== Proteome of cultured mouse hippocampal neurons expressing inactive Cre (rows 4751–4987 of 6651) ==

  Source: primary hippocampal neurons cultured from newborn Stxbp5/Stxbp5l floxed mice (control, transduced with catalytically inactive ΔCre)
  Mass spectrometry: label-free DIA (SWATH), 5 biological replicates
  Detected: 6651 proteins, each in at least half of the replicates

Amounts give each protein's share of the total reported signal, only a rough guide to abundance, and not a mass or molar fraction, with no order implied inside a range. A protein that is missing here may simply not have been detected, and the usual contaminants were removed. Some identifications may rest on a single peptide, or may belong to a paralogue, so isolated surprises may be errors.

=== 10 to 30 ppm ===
Abcc4 (ATP-binding cassette sub-family C member 4) [E9Q236]; Abhd11 (sn-1-specific diacylglycerol lipase ABHD11) [Q8K4F5]; Ace2 (Angiotensin-converting enzyme 2) [Q8R0I0]; Ajm1 (Apical junction component 1 homolog) [A2AJA9]; Aldh1a2 (Retinal dehydrogenase 2) [Q62148]; Ap4s1 (AP-4 complex subunit sigma-1) [Q9WVL1]; Arhgap33 (Rho GTPase-activating protein 33) [Q80YF9]; Arhgef40 (Rho guanine nucleotide exchange factor 40) [Q3UPH7]; Arsk (Arylsulfatase K) [Q9D2L1]; Ascc1 (Activating signal cointegrator 1 complex subunit 1) [Q9D8Z1]; Asphd2 (Aspartate beta-hydroxylase domain-containing protein 2) [Q80VP9]; Atg16l1 (Autophagy-related protein 16-1) [Q8C0J2]; Atp13a3 (Polyamine-transporting ATPase 13A3) [Q5XF89]; B3gat3 (Galactosylgalactosylxylosylprotein 3-beta-glucuronosyltransferase 3) [P58158]; Bbs7 (BBSome complex member BBS7) [Q8K2G4]; Bcl10 (B-cell lymphoma/leukemia 10) [Q9Z0H7]; Bicd1/Bicd2 (Protein bicaudal D homolog 1) [Q8BR07]; Bloc1s1 (Biogenesis of lysosome-related organelles complex 1 subunit 1) [O55102]; Bltp3b (Bridge-like lipid transfer protein family member 3B) [A2RSJ4].
Bmerb1 (bMERB domain-containing protein 1) [Q8R1Y2]; Bmp1/Tll2 (Bone morphogenetic protein 1) [P98063]; Bnip3l (BCL2/adenovirus E1B 19 kDa protein-interacting protein 3-like) [Q9Z2F7]; Bola1 (BolA-like protein 1) [Q9D8S9]; Bola2 (BolA-like protein 2) [Q8BGS2]; Bpgm (Bisphosphoglycerate mutase) [P15327]; Bst2 (Bone marrow stromal antigen 2) [Q8R2Q8]; Btf3 (Transcription factor BTF3) [Q64152]; C1qtnf4 (Complement C1q tumor necrosis factor-related protein 4) [Q8R066]; Cab39l (Calcium-binding protein 39-like) [Q9DB16]; Capn7 (Calpain-7) [Q9R1S8]; Ccdc25 (Coiled-coil domain-containing protein 25) [Q78PG9]; Cdc34 (Ubiquitin-conjugating enzyme E2 R1) [Q8CFI2]; Cdc37l1 (Hsp90 co-chaperone Cdc37-like 1) [Q9CZP7]; Cdc73 (Parafibromin) [Q8JZM7]; Cdk1 (Cyclin-dependent kinase 1) [P11440]; Cemip (Cell migration-inducing and hyaluronan-binding protein) [Q8BI06]; Clcn7 (H(+)/Cl(-) exchange transporter 7) [O70496]; Clstn3 (Calsyntenin-3) [Q99JH7].
Cmbl (Carboxymethylenebutenolidase homolog) [Q8R1G2]; Cnnm4 (Metal transporter CNNM4) [Q69ZF7]; Cnot11 (CCR4-NOT transcription complex subunit 11) [Q9CWN7]; Colec12 (Collectin-12) [Q8K4Q8]; Commd1 (COMM domain-containing protein 1) [Q8K4M5]; Coro2a (Coronin-2A) [Q8C0P5]; Cript (Cysteine-rich PDZ-binding protein) [O70333]; Cstpp1 (Centriolar satellite-associated tubulin polyglutamylase complex regulator 1) [Q8BHR8]; Cuedc2 (CUE domain-containing protein 2) [Q9CXX9]; Cyb561d2 (Transmembrane reductase CYB561D2) [Q9WUE3]; Dcun1d2 (DCN1-like protein 2) [Q8BZJ7]; Degs1 (Sphingolipid delta(4)-desaturase DES1) [O09005]; Dennd2b (DENN domain-containing protein 2B) [Q924W7]; Dennd4a (DENN/MADD domain-containing 4A) [E9Q8V6]; Dgkq (Diacylglycerol kinase theta) [Q6P5E8]; Dis3 (Exosome complex exonuclease RRP44) [Q9CSH3]; Dlgap3 (Disks large-associated protein 3) [Q6PFD5]; Dnajc19 (Mitochondrial import inner membrane translocase subunit TIM14) [Q9CQV7]; Dnal1 (Dynein axonemal light chain 1) [Q05A62].
Dysf (Dysferlin) [Q9ESD7]; Ech1 (Delta(3,5)-Delta(2,4)-dienoyl-CoA isomerase, mitochondrial) [O35459]; Eef1akmt1 (EEF1A lysine methyltransferase 1) [Q9CY45]; Emb (Embigin) [P21995]; Erlin1 (Erlin-1) [Q91X78]; Etnk1 (Ethanolamine kinase 1) [Q9D4V0]; Exosc2 (Exosome complex component RRP4) [Q8VBV3]; Exosc8 (Exosome complex component RRP43) [Q9D753]; Fahd1 (Oxaloacetate tautomerase FAHD1, mitochondrial) [Q8R0F8]; Fat1 (FAT atypical cadherin 1) [A0A1L1SQU7]; Fdx1 (Adrenodoxin, mitochondrial) [P46656]; Fdx2 (Ferredoxin-2, mitochondrial) [Q9CPW2]; Fem1aa (Protein fem-1 homolog A-A) [Q9Z2G1]; Flrt3 (Leucine-rich repeat transmembrane protein FLRT3) [Q8BGT1]; Fstl1 (Follistatin-related protein 1) [Q62356]; Gabpa (GA-binding protein alpha chain) [Q00422]; Galm (Galactose mutarotase) [Q8K157]; Gbp3 (Guanylate-binding protein 3) [Q61107]; Gid8 (Glucose-induced degradation protein 8 homolog) [Q9D7M1].
Gnpat (Dihydroxyacetone phosphate acyltransferase) [P98192]; Gnpnat1 (Glucosamine 6-phosphate N-acetyltransferase) [Q9JK38]; Golga1 (Golgin subfamily A member 1) [Q9CW79]; Gpnmb (Transmembrane glycoprotein NMB) [Q99P91]; Gprasp1 (G-protein coupled receptor-associated sorting protein 1) [Q5U4C1]; Gtf3c4 (General transcription factor 3C polypeptide 4) [Q8BMQ2]; Hdac11 (Histone deacetylase 11) [Q91WA3]; Hdac3 (Histone deacetylase 3) [O88895]; Iap (IgE-binding protein) [P03975]; Ift70a2/Ift70a1/Ift70b (Intraflagellar transport protein 70A2) [A2AKQ8]; Igf1r (Insulin-like growth factor 1 receptor) [Q60751]; Ipo13 (Importin-13) [Q8K0C1]; Irf2bp2 (Interferon regulatory factor 2-binding protein 2) [E9Q1P8]; Irf2bpl (Probable E3 ubiquitin-protein ligase IRF2BPL) [Q8K3X4]; Itch/Nedd4l (E3 ubiquitin-protein ligase Itchy) [Q8C863]; Jmjd7 (Bifunctional peptidase and (3S)-lysyl hydroxylase Jmjd7) [P0C872]; L3hypdh (Trans-L-3-hydroxyproline dehydratase) [Q9CXA2]; Lmcd1 (LIM and cysteine-rich domains protein 1) [Q8VEE1]; Lmf1 (Lipase maturation factor 1) [Q3U3R4].
Lmf2 (Lipase maturation factor 2) [Q8C3X8]; Lrfn3 (Leucine-rich repeat and fibronectin type-III domain-containing protein 3) [Q8BLY3]; Lrrc49 (Leucine-rich repeat-containing protein 49) [Q91YK0]; Lsm4 (U6 snRNA-associated Sm-like protein LSm4) [Q9QXA5]; Macrod1 (ADP-ribose glycohydrolase MACROD1) [Q922B1]; Map3k2/Map3k3 (Mitogen-activated protein kinase kinase kinase 2) [Q61083]; Map3k7 (Mitogen-activated protein kinase kinase kinase 7) [Q62073]; Mapk7 (Mitogen-activated protein kinase 7) [Q9WVS8]; Mapk8ip2 (C-Jun-amino-terminal kinase-interacting protein 2) [Q9ERE9]; Mb21d2 (Nucleotidyltransferase MB21D2) [Q8C525]; Mcfd2 (Multiple coagulation factor deficiency protein 2 homolog) [Q8K5B2]; Mcm4 (DNA replication licensing factor MCM4) [P49717]; Mcmbp (Mini-chromosome maintenance complex-binding protein) [Q8R3C0]; MGI:1914027 (Protein C1orf43 homolog) [Q8R092]; Mocs2 (Molybdopterin synthase catalytic subunit) [Q9Z223]; Mrpl49 (Large ribosomal subunit protein mL49) [Q9CQ40]; Mrps34 (Small ribosomal subunit protein mS34) [Q9JIK9]; Mtm1 (Myotubularin) [Q9Z2C5]; Naa38 (N-alpha-acetyltransferase 38, NatC auxiliary subunit) [Q9D2U5].
Nacc2 (Nucleus accumbens-associated protein 2) [Q9DCM7]; Nbas (Neuroblastoma-amplified sequence) [E9Q411]; Ndc1 (Nucleoporin NDC1) [Q8VCB1]; Ndst1 (Bifunctional heparan sulfate N-deacetylase/N-sulfotransferase 1) [Q3UHN9]; Nefh (Neurofilament heavy polypeptide) [P19246]; Nlrx1 (NLR family member X1) [Q3TL44]; Nosip (Nitric oxide synthase-interacting protein) [Q9D6T0]; Nr4a3 (Nuclear receptor subfamily 4 group A member 3) [Q9QZB6]; Nrf1 (Nuclear respiratory factor 1) [Q9WU00]; Nrm (Nurim) [Q8VC65]; Nsg2 (Neuronal vesicle trafficking-associated protein 2) [P47759]; Nup188 (Nucleoporin NUP188) [Q6ZQH8]; Nup43 (Nucleoporin Nup43) [P59235]; Nup50 (Nuclear pore complex protein Nup50) [Q9JIH2]; Ogfrl1 (Opioid growth factor receptor-like protein 1) [Q8VE52]; Otulin (Ubiquitin thioesterase otulin) [Q3UCV8]; Paf1 (RNA polymerase II-associated factor 1 homolog) [Q8K2T8]; Pald1 (Paladin) [P70261]; Papola (Poly(A) polymerase alpha) [Q61183].
Pcbd2 (Pterin-4-alpha-carbinolamine dehydratase 2) [Q9CZL5]; Pcdh10 (Protocadherin 10) [E9PXQ7]; Pcdhac2 (Protocadherin alpha C2) [Q91Y09]; Pcdhga3 (Protocadherin gamma A3) [Q91XY5]; Pcf11 (Pre-mRNA cleavage complex 2 protein Pcf11) [G3X9Z4]; Pcid2 (PCI domain-containing protein 2) [Q8BFV2]; Pcyt1b (Choline-phosphate cytidylyltransferase B) [Q811Q9]; Pdcd11 (Protein RRP5 homolog) [Q6NS46]; Pdcd2 (Programmed cell death protein 2) [P46718]; Pde10a (cAMP and cAMP-inhibited cGMP 3',5'-cyclic phosphodiesterase 10A) [Q8CA95]; Pde4d (3',5'-cyclic-AMP phosphodiesterase 4D) [Q01063]; Pex16 (Peroxisomal membrane protein PEX16) [Q91XC9]; Pex3 (Peroxisomal biogenesis factor 3) [Q9QXY9]; Phospho2 (Pyridoxal phosphate phosphatase PHOSPHO2) [Q9D9M5]; Pik3r2 (Phosphatidylinositol 3-kinase regulatory subunit beta) [O08908]; Pja2 (E3 ubiquitin-protein ligase Praja-2) [Q80U04]; Pkd2 (Polycystin-2) [O35245]; Pld2 (Phospholipase D2) [P97813]; Plekha2 (Pleckstrin homology domain-containing family A member 2) [Q9ERS5].
Plpp6 (Polyisoprenoid diphosphate/phosphate phosphohydrolase PLPP6) [Q9D4F2]; Ppil3 (Peptidyl-prolyl cis-trans isomerase-like 3) [Q9D6L8]; Ppp3cc (Serine/threonine-protein phosphatase 2B catalytic subunit gamma isoform) [P48455]; Prkcd (Protein kinase C delta type) [P28867]; Prrc2a (Protein PRRC2A) [Q7TSC1]; Ptprn (Receptor-type tyrosine-protein phosphatase-like N) [Q60673]; Ptprn2 (Receptor-type tyrosine-protein phosphatase N2) [P80560]; Pxk (PX domain-containing protein kinase-like protein) [Q8BX57]; Pxn (Paxillin) [Q8VI36]; R3hcc1 (R3H and coiled-coil domain-containing protein 1) [Q8BSI6]; Rab32 (Ras-related protein Rab-32) [Q9CZE3]; Rabl2 (Rab-like protein 2A) [E9Q9D5]; Rbm27/Rbm26 (RNA-binding protein 27) [Q5SFM8]; Rbp2 (Retinol-binding protein 2) [Q08652]; Retreg3 (Reticulophagy regulator 3) [Q9CQV4]; Rictor (Rapamycin-insensitive companion of mTOR) [Q6QI06]; Rims2 (Regulating synaptic membrane exocytosis protein 2) [Q9EQZ7]; Ripk1 (Receptor-interacting serine/threonine-protein kinase 1) [Q60855]; Rnf13 (E3 ubiquitin-protein ligase RNF13) [O54965].
Rnf20 (E3 ubiquitin-protein ligase BRE1A) [Q5DTM8]; Rpap1 (RNA polymerase II-associated protein 1) [Q80TE0]; Rpf2 (Ribosome production factor 2 homolog) [Q9JJ80]; Rrp1 (Ribosomal RNA processing protein 1 homolog A) [P56183]; Rrp12 (RRP12-like protein) [Q6P5B0]; Rrp9 (U3 small nucleolar RNA-interacting protein 2) [Q91WM3]; Rsph1 (Radial spoke head 1 homolog) [Q8VIG3]; Rtn4rl1 (Reticulon-4 receptor-like 1) [Q8K0S5]; S100a11 (Protein S100-A11) [P50543]; S1pr1 (Sphingosine 1-phosphate receptor 1) [O08530]; Sap30bp (SAP30-binding protein) [Q02614]; Scap (Sterol regulatory element-binding protein cleavage-activating protein) [Q6GQT6]; Sema4d (Semaphorin-4D) [O09126]; Septin10 (Septin-10) [Q8C650]; Sil1 (Nucleotide exchange factor SIL1) [Q9EPK6]; Slc14a1 (Urea transporter 1) [Q8VHL0]; Slc4a1ap (FHA domain-containing protein) [E9PX68]; Slitrk1 (SLIT and NTRK-like protein 1) [Q810C1]; Snrpg (Small nuclear ribonucleoprotein G) [P62309].
Snx10 (Sorting nexin-10) [Q9CWT3]; Snx33 (Sorting nexin-33) [Q4VAA7]; Sorcs3 (VPS10 domain-containing receptor SorCS3) [Q8VI51]; Stard5 (StAR-related lipid transfer protein 5) [Q9EPQ7]; Stat5b (Signal transducer and activator of transcription 5B) [P42232]; Stk11 (Serine/threonine-protein kinase STK11) [Q9WTK7]; Stk38l (Serine/threonine-protein kinase 38-like) [Q7TSE6]; Sumf2 (Inactive C-alpha-formylglycine-generating enzyme 2) [Q8BPG6]; Sun1 (SUN domain-containing protein 1) [Q9D666]; Svil (Supervillin) [Q8K4L3]; Sybu (Syntabulin) [Q8BHS8]; Syn3 (Synapsin-3) [Q8JZP2]; Tacc1 (Transforming acidic coiled-coil-containing protein 1) [Q6Y685]; Tacc2 (Transforming acidic coiled-coil-containing protein 2) [Q9JJG0]; Tarbp2 (RISC-loading complex subunit TARBP2) [P97473]; Tdrd3 (Tudor domain-containing protein 3) [Q91W18]; Tfam (Transcription factor A, mitochondrial) [P40630]; Thsd7a (Thrombospondin type-1 domain-containing protein 7A) [Q69ZU6]; Timm10 (Mitochondrial import inner membrane translocase subunit Tim10) [P62073].
Tmed8 (Protein TMED8) [Q3UHI4]; Tmem143 (Transmembrane protein 143) [Q8VD26]; Tmem165 (Putative divalent cation/proton antiporter TMEM165) [P52875]; Tmem38a (Trimeric intracellular cation channel type A) [Q3TMP8]; Tor1a (Torsin-1A) [Q9ER39]; Tpd52l1 (Tumor protein D53) [O54818]; Trim25 (E3 ubiquitin/ISG15 ligase TRIM25) [Q61510]; Tsc22d1 (TSC22 domain family protein 1) [P62500]; Txn2 (Thioredoxin, mitochondrial) [P97493]; Txndc16 (Thioredoxin domain-containing protein 16) [Q7TN22]; Txnrd3 (Thioredoxin reductase 3) [Q99MD6]; Ubac2 (Ubiquitin-associated domain-containing protein 2) [Q8R1K1]; Ubap1 (Ubiquitin-associated protein 1) [Q8BH48]; Ube2g1 (Ubiquitin-conjugating enzyme E2 G1) [P62254]; Uhrf1bp1 (Chorein_N domain-containing protein) [B2KF50]; Uqcc2 (Ubiquinol-cytochrome c reductase complex assembly factor 2) [Q9CQY6]; Utp4 (U3 small nucleolar RNA-associated protein 4 homolog) [Q8R2N2]; Vps37a (Vacuolar protein sorting-associated protein 37A) [Q8CHS8]; Xpo4 (Exportin-4) [Q9ESJ0].
Xpo6 (Exportin-6) [Q924Z6]; Yap1 (Transcriptional coactivator YAP1) [P46938]; Yrdc (Threonylcarbamoyl-AMP synthase) [Q3U5F4]; Ythdc2 (3'-5' RNA helicase YTHDC2) [B2RR83]; Zbtb18 (Zinc finger and BTB domain-containing protein 18) [Q9WUK6]; Zfand1 (AN1-type zinc finger protein 1) [Q8BFR6]; Zfpl1 (Zinc finger protein-like 1) [Q9DB43]; Zmynd8 (Zinc finger, MYND-type-containing 8) [A2A484]; Znf22 (Zinc finger protein 22) [Q9ERU3].